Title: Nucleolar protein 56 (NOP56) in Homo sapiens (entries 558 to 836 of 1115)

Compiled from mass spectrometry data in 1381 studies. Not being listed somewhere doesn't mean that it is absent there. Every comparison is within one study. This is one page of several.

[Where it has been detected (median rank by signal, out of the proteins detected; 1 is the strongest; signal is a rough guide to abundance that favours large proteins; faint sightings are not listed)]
- brain microvascular endothelial cells — #1100 of 4900 (5 studies, 1000 to 1100)
- Caki-1 cells — #820 of 2800 (2 studies, 690 to 950)
- coronary artery endothelial cells — #980 of 3900 (4 studies, 680 to 2600)
- cardiac organoids — #1100 of 5200 (2 studies, 920 to 1300)
- lung endothelial cells — #1400 of 8500 (1 study)
- skin dermal-epidermal junction — #480 of 920 (1 study)
- stem cell-derived islets — #1100 of 4700 (1 study)
- fibroblasts (Homo sapiens with Murine respirovirus) — #1300 of 7300 (1 study)
- skin fibroblasts — #1000 of 4300 (8 studies, middle half 680 to 1100)
- colon — #1000 of 4300 (6 studies, 460 to 1600)
- cardiac endothelial cells — #1500 of 8400 (1 study)
- ReN-derived astrocytes — #760 of 2300 (1 study)
- CaOV3 cells — #1100 of 5000 (1 study)
- placental villi (Homo sapiens with Zika virus) — #910 of 3200 (1 study)
- myoblasts (Homo sapiens with Zika virus) — #920 of 3300 (1 study)
- low-density neutrophils — #910 of 3200 (1 study)
- meibomian gland carcinoma cells — #980 of 3800 (1 study)
- HK-2 cells — #1100 of 4600 (2 studies, 1000 to 1100)
- mammary xenograft tumor (Homo sapiens with Mus musculus) — #1400 of 8100 (1 study)
- triple-negative breast cancer cells — #760 of 2300 (1 study)
- DKFZ-BT66 cells — #1200 of 5700 (1 study)
- amniotic fluid cells — #840 of 2700 (1 study)
- OCI cells — #860 of 2900 (1 study)
- pancreatic tumor — #1200 of 5100 (4 studies, 810 to 1700)
- esophagus — #940 of 3400 (5 studies, 230 to 1200)
- iris — #850 of 2800 (1 study)
- IMR-32 cells — #910 of 3200 (1 study)
- metastatic tumor — #740 of 2100 (1 study)
- foreskin fibroblasts — #1200 of 5100 (2 studies, 900 to 1400)
- bronchial epithelial cells (Homo sapiens with Severe acute respiratory syndrome coronavirus 2) — #1200 of 5400 (1 study)
- pancreas — #970 of 3600 (6 studies, 530 to 1400)
- EGI-1 cells — #1200 of 5800 (1 study)
- liver endothelial cells — #1500 of 8400 (1 study)
- tumor-associated macrophages — #1100 of 4700 (2 studies, 1000 to 1200)
- intestine — #830 of 2600 (1 study)
- urinary bladder — #1100 of 4600 (1 study)
- KURAMOCHI cells — #1200 of 5100 (1 study)
- placenta barrier model — #1400 of 7000 (1 study)
- BT-474 cells — #1300 of 5800 (4 studies, 520 to 2500)
- Mast97 cells — #1500 of 8700 (1 study)
- jejunal enteroids — #1400 of 6700 (1 study)
- neural stem cell spheroids — #850 of 2600 (1 study)
- HPDE cells — #840 of 2500 (1 study)
- BeWo b30 cells — #1100 of 4000 (1 study)
- ovary — #1000 of 3600 (2 studies, 620 to 1400)
- iPSC-derived macrophages — #1100 of 4500 (4 studies, 880 to 2000)
- monocytes — #900 of 2900 (4 studies, 680 to 1600)
- keratinocytes — #1100 of 4100 (6 studies, 510 to 1800)
- HGEK-16 gingival keratinocytes — #940 of 3100 (1 study)
- blood outgrowth endothelial cells — #1500 of 8300 (1 study)
- QH cells — #1000 of 3500 (1 study)
- HGEK-16 gingival keratinocytes (Homo sapiens with Aggregatibacter actinomycetemcomitans) — #980 of 3300 (1 study)
- hematopoietic stem cells — #1000 of 3500 (1 study)
- H1792 cells — #920 of 2900 (1 study)
- distal colon — #680 of 1600 (1 study)
- HGEK-16 gingival keratinocytes (Homo sapiens with Aggregatibacter aphrophilus) — #990 of 3300 (1 study)
- Purkinje cells — #1000 of 3400 (1 study)
- CD8+ T cell clones — #920 of 2800 (1 study)
- myoblasts — #1000 of 3400 (1 study)
- HEK293A cells — #1100 of 4400 (1 study)
- IMR-90 cells — #1500 of 7500 (1 study)
- VM-Cub-1 cells — #850 of 2400 (1 study)
- placental villi — #990 of 3200 (1 study)
- aortic endothelial cells — #1400 of 6100 (2 studies)
- pheochromocytoma cells — #1100 of 3600 (1 study)
- tumor interstitial fluid — #830 of 2200 (1 study)
- epidermis of skin equivalent — #1100 of 3700 (1 study)
- synovial fibroblasts — #1100 of 4100 (2 studies)
- Tig120 fibroblasts — #1000 of 3500 (1 study)
- JSQ-3 cells — #1000 of 3300 (1 study)
- exocrine pancreas parenchyma — #880 of 2500 (1 study)
- HGEK-16 gingival keratinocytes (Homo sapiens with Aggregatibacter aphrophilus with Aggregatibacter actinomycetemcomitans) — #1000 of 3300 (1 study)
- brain organoids (Homo sapiens with Oropouche virus) — #1300 of 5200 (1 study)
- prefrontal cortex — #1700 of 8500 (1 study)
- air-liquid interface bronchial epithelial cultures (Homo sapiens with Rhinovirus C) — #790 of 1900 (1 study)
- DU145 cells — #1400 of 6200 (2 studies, 1100 to 1800)
- proximal colon — #710 of 1600 (1 study)
- colorectal cancer organoids — #1400 of 6200 (3 studies, 780 to 1500)
- 3D bone model — #1100 of 3300 (1 study)
- alveolar type 2 epithelial cells — #940 of 2600 (1 study)
- liver spheroids — #1100 of 3700 (2 studies, 900 to 1300)
- T47D cells — #1300 of 4800 (7 studies, 560 to 2100)
- HPAC cells — #920 of 2400 (3 studies, 570 to 1200)
- SK-N-BE(2) cells — #1500 of 6600 (2 studies, 230 to 2800)
- frontal lobe — #1000 of 3000 (1 study)
- skin — #1100 of 3400 (11 studies, middle half 790 to 1700)
- olfactory mucosa — #1100 of 3300 (1 study)
- osteoblasts — #1600 of 7100 (1 study)
- luminal progenitor cells — #1500 of 5800 (1 study)
- kidney — #1300 of 4200 (4 studies, 700 to 1800)
- dermal fibroblasts — #1500 of 5800 (7 studies, 870 to 2700)
- BT12 cells — #940 of 2400 (1 study)
- PL45 cells — #960 of 2500 (1 study)
- stem cell-derived cardiomyocyte aggregates — #1200 of 4000 (1 study)
- pancreatic β-like cell spheroids — #940 of 2400 (1 study)
- colon goblet cells — #1600 of 6800 (1 study)
- gingival fibroblasts (Homo sapiens with Human alphaherpesvirus 1) — #1400 of 5200 (1 study)
- SGBS preadipocytes — #990 of 2600 (1 study)
- Capan-2 cells — #960 of 2400 (3 studies, 430 to 1500)
- coronary artery smooth muscle cells — #1200 of 3600 (2 studies, 900 to 1400)
- ileum — #1200 of 3500 (1 study)
- cardiac microtissue — #1100 of 3300 (1 study)
- articular chondrocytes — #1700 of 7200 (1 study)
- SU-DIPGXIII cells — #1000 of 2600 (1 study)
- colorectal tumor — #1300 of 4000 (5 studies, 970 to 1600)
- pelvis — #1500 of 5400 (1 study)
- Huh7 cells (Homo sapiens with Zika virus) — #860 of 1800 (1 study)
- terminal ileum — #800 of 1500 (1 study)
- dermal lymphatic endothelial cells — #1400 of 4600 (1 study)
- 786-O cells — #890 of 1900 (2 studies, 690 to 1100)
- KGN cells — #1300 of 4100 (3 studies, 780 to 1600)
- tubulointerstitium — #740 of 1300 (1 study)
- RT-112 cells — #1000 of 2600 (2 studies, 790 to 1300)
- head and neck squamous cell carcinoma tumor — #2000 of 9200 (1 study)
- SUIT-2 cells — #990 of 2300 (2 studies, 810 to 1200)
- monocyte-derived dendritic cells — #960 of 2100 (1 study)
- hippocampal graft (Homo sapiens with Mus musculus) — #1800 of 7600 (1 study)
- lung — #1200 of 3100 (9 studies, middle half 830 to 1400)
- Huh7 cells (Homo sapiens with Dengue virus) — #890 of 1800 (1 study)
- colon mucosa — #1300 of 3700 (4 studies, 950 to 1700)
- liver — #1400 of 4800 (18 studies, middle half 970 to 1900)
- UMRC-2 cells — #1000 of 2400 (1 study)
- hepatocytes — #1300 of 3500 (7 studies, 1000 to 1600)
- Huh7 cells (Homo sapiens with Poliovirus) — #900 of 1800 (1 study)
- brown adipocytes — #1200 of 3100 (1 study)
- neutrophils — #1200 of 3000 (4 studies, 620 to 1600)
- lung microvascular endothelial cells — #1500 of 4600 (1 study)
- teratoma — #1300 of 3400 (1 study)
- adrenal medulla — #1100 of 2400 (1 study)
- gastric tumor stroma — #860 of 1500 (1 study)
- bronchoalveolar lavage fluid — #1500 of 4600 (1 study)
- MCF7-TR cells — #790 of 1300 (1 study)
- C-33 A cells — #820 of 1400 (1 study)
- cartilage chondrocytes — #1200 of 3100 (1 study)
- DAOY cells — #1700 of 5900 (2 studies, 650 to 2800)
- HMEC-1 cells — #1300 of 3300 (1 study)
- esophageal epithelium — #1100 of 2500 (1 study)
- bile duct — #1500 of 4600 (1 study)
- stratum corneum — #1400 of 3500 (1 study)
- iPSC-derived neural stem cells — #890 of 1500 (1 study)
- high-grade glioma — #1300 of 3500 (2 studies, 920 to 1800)
- monocyte-derived macrophages — #1600 of 5000 (6 studies, 740 to 2300)
- cardiac fibroblasts — #1300 of 3200 (2 studies, 820 to 1800)
- iPSC-derived neural stem cells (Homo sapiens with Zika virus) — #900 of 1500 (1 study)
- perirhinal cortex — #1600 of 4900 (1 study)
- iPSC-derived neural stem cells (Homo sapiens with Dengue virus) — #910 of 1500 (1 study)
- myotubes — #1400 of 3700 (2 studies, 980 to 1900)
- thoracic aorta — #2000 of 6800 (1 study)
- jejunal enterocytes — #1900 of 6200 (1 study)
- hepatocyte spheroids — #1300 of 3200 (3 studies, 1200 to 1600)
- jejunal mucosa — #1900 of 6400 (1 study)
- differentiated SH-SY5Y cells — #870 of 1300 (1 study)
- induced hepatocytes — #1800 of 5900 (1 study)
- skull — #1500 of 4200 (2 studies, 1500 to 1600)
- cytotrophoblast progenitor cells — #1300 of 2900 (1 study)
- astrocytes — #1500 of 4000 (3 studies, 520 to 1500)
- melanoma — #2100 of 7300 (3 studies, 720 to 2300)
- MUTZ-3 cells — #1600 of 4200 (1 study)
- HFF-1 cells — #1600 of 4700 (4 studies, 630 to 1900)
- vertebra — #1800 of 5700 (1 study)
- thyroid — #1100 of 2100 (2 studies, 700 to 1500)
- glioblastoma tumor — #1400 of 3100 (1 study)
- THP-1 cells (Homo sapiens with Mycobacterium marinum) — #1300 of 3100 (1 study)
- pancreatic tumor stroma — #1100 of 1900 (1 study)
- white matter — #2000 of 6900 (1 study)
- cerebellum — #1500 of 3700 (4 studies, 1100 to 2000)
- blood neutrophils — #1500 of 3800 (9 studies, middle half 1300 to 1900)
- bone marrow stromal stem cells — #1500 of 3700 (1 study)
- Hs 766T cells — #1300 of 2400 (2 studies, 1200 to 1300)
- placenta — #1000 of 1600 (1 study)
- adipocytes — #1600 of 3700 (2 studies, 790 to 2400)
- brain — #1800 of 4900 (4 studies, 980 to 2800)
- CA1 region of hippocampus — #1900 of 5300 (1 study)
- heart — #1600 of 3600 (2 studies, 1100 to 2100)
- epithelial cells — #1400 of 2900 (1 study)
- olfactory neuroepithelial cells — #1500 of 2900 (1 study)
- NCI-H292 cells — #1200 of 2000 (1 study)
- H4 neuroglioma cells — #1600 of 3500 (1 study)
- CFPAC-1 cells — #1300 of 2200 (2 studies, 1100 to 1400)
- small airway — #1400 of 2600 (1 study)
- anterior lens capsule — #2100 of 5500 (1 study)
- AC16 cells — #2200 of 6500 (2 studies, 1200 to 3300)
- kidney cortex — #2200 of 6200 (1 study)
- primary hepatocytes — #2100 of 5400 (2 studies, 1600 to 2600)
- macrophages — #1700 of 3600 (2 studies, 1600 to 1900)
- entorhinal cortex — #2000 of 4800 (1 study)
- SCC61 cells — #1700 of 3300 (1 study)
- visceral adipose tissue — #1400 of 2400 (2 studies)
- blood — #1700 of 3400 (1 study)
- carotid atherosclerotic plaque — #2000 of 4400 (1 study)
- lymph node — #1400 of 2000 (1 study)
- iPSC-derived midbrain dopaminergic neurons — #2500 of 6800 (2 studies, 1300 to 3700)
- olfactory bulb — #1800 of 3300 (1 study)
- pancreatic stroma — #1400 of 2000 (1 study)
- myocardium — #2400 of 6000 (1 study)
- HFF-1 cells (Homo sapiens with Monkeypox virus) — #1700 of 3000 (1 study)
- patient-derived glioblastoma cells — #2000 of 4100 (1 study)
- amnion — #1500 of 2100 (1 study)
- temporal artery — #2100 of 4200 (1 study)
- colon submucosa/wall — #1800 of 3000 (1 study)
- OE19 cells — #1800 of 3200 (1 study)
- Huh-7 Lunet cells — #1700 of 2700 (1 study)
- adipose-derived stem cells — #1900 of 3100 (1 study)
- HCT-15 cells — #2600 of 5900 (2 studies, 1100 to 4100)
- bone marrow mesenchymal progenitor cells — #2000 of 3500 (1 study)
- soleus muscle — #2300 of 4700 (2 studies, 2100 to 2600)
- differentiated neural progenitor cells — #2600 of 5900 (1 study)
- meninges — #1900 of 3100 (1 study)
- cerebral cortex — #2700 of 5500 (4 studies, 2100 to 3100)
- occipital cortex — #2200 of 3800 (1 study)
- hippocampus — #2500 of 4800 (3 studies, 2000 to 2600)
- brainstem — #2300 of 4000 (1 study)
- rectal cancer — #2300 of 4000 (1 study)
- right atrial appendage — #2300 of 3900 (1 study)
- muscle-tendon tissue — #2000 of 3000 (1 study)
- aortic smooth muscle cells — #2700 of 5300 (1 study)
- LX-2 cells — #3200 of 7300 (2 studies, 2700 to 3700)
- honeycomb cyst airway — #2200 of 3500 (1 study)
- heart left ventricle — #3100 of 6800 (2 studies, 2800 to 3400)
- middle temporal gyrus — #2200 of 3200 (1 study)
- pancreatic cancer cell lines — #2300 of 3500 (1 study)
- sensorimotor cortex — #2200 of 3200 (1 study)
- temporal cortex — #2800 of 4800 (2 studies, 2600 to 3100)
- premotor cortex — #2500 of 3700 (1 study)
- occipital artery — #2700 of 4200 (1 study)
- skeletal muscle — #3000 of 4700 (3 studies, 2500 to 3200)
- left ventricle — #3400 of 5600 (4 studies, 2400 to 3900)
- substantia nigra — #3300 of 5200 (1 study)
- cultured adipocytes — #3500 of 6000 (1 study)
- frontal cortex — #3300 of 5300 (2 studies, 2000 to 4700)
- left atrium — #3400 of 5300 (1 study)
- interventricular septum — #3500 of 5400 (1 study)
- right atrium — #3400 of 5300 (1 study)

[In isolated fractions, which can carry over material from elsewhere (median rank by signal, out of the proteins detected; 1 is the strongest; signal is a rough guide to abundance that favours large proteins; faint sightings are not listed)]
- H1299 cells, nuclear inclusions — #43 of 3300 (1 study)
- KBM-7 cells, chromatin — #60 of 3200 (1 study)
- HCT116 cells, nucleoli — #33 of 970 (1 study)
- NCI-H358 tumoroids, extracellular matrix extract — #57 of 2500 (1 study)
- ARH-77 cells, cell surface — #70 of 2500 (1 study)
- AMO-1 cells, cell surface — #77 of 2600 (3 studies, 56 to 150)
- RPE1 cells, chromatin — #110 of 4600 (1 study)
- U2OS cells, chromatin — #98 of 3600 (2 studies, 88 to 110)
- naive pluripotent stem cells, chromatin — #130 of 5600 (1 study)
- RS4;11 cells, cell surface — #96 of 2600 (1 study)
- foreskin fibroblasts, nucleus — #130 of 4500 (1 study)
- fibroblasts, nucleus (Homo sapiens with Murine respirovirus) — #160 of 6600 (1 study)
- endometrial tumor, extracellular vesicles — #60 of 900 (1 study)
- HEK293 cells, exported nanoparticle-condensate complexes — #110 of 2500 (1 study)
- fibroblasts, nucleus — #170 of 6600 (1 study)
- Huh7 cells, nucleus — #140 of 4200 (1 study)
- HEK293 cells, Sarkosyl-soluble fraction — #120 of 3300 (1 study)
- HAP1 cells, nucleus — #110 of 2400 (1 study)
- RPMI 8226 cells, cell surface — #120 of 2900 (2 studies, 110 to 130)
- HCT116 cells, nucleus — #130 of 3100 (4 studies, 48 to 210)
- L363 cells, cell surface — #120 of 3000 (1 study)
- SU-DHL-5 cells, chromatin — #140 of 3400 (1 study)
- HEK293 cells, chromatin — #170 of 4500 (1 study)
- HCT116 cells, membranes — #130 of 2400 (1 study)
- BEL-1 cells, cell surface — #130 of 2300 (1 study)
- MM.1S cells, cell surface — #150 of 2900 (1 study)
- HEK293T cells, polyG inclusions — #62 of 520 (1 study)
- BV-173 cells, cell surface — #140 of 2500 (1 study)
- pancreatic cancer cell lines, nucleus — #150 of 2800 (1 study)
- EBV B lymphoblastoid cells, cell surface — #160 of 2700 (1 study)
- HEK293 cells, nucleoplasm — #180 of 3400 (1 study)
- REH cells, nucleus — #120 of 1400 (1 study)
- MDA-MB-231 cells, nucleus — #210 of 4600 (1 study)
- kidney organoids, extracellular matrix — #210 of 3500 (1 study)
- NCI-H358 cells in decellularized lung scaffold, extracellular matrix extract (Homo sapiens with Rattus norvegicus) — #190 of 3000 (1 study)
- KOPN-8 cells, cell surface — #160 of 2100 (1 study)
- myeloma plasma cells, cell surface — #160 of 2000 (1 study)
- HEK293 cells, nucleus — #120 of 1200 (1 study)
- MIA PaCa-2 cells, membranes — #170 of 2300 (1 study)
- Huh7 cells, polysomes (Homo sapiens with Poliovirus) — #110 of 990 (1 study)
- PNT2 cells, membranes — #200 of 3000 (1 study)
- iPSC-derived cortical neurons, insoluble fraction — #210 of 3200 (1 study)
- Huh7 cells, polysomes (Homo sapiens with Zika virus) — #120 of 960 (1 study)
- REH cells, cell surface — #180 of 2300 (1 study)
- Huh7 cells, polysomes — #120 of 990 (1 study)
- Huh7 cells, polysomes (Homo sapiens with Dengue virus) — #120 of 880 (1 study)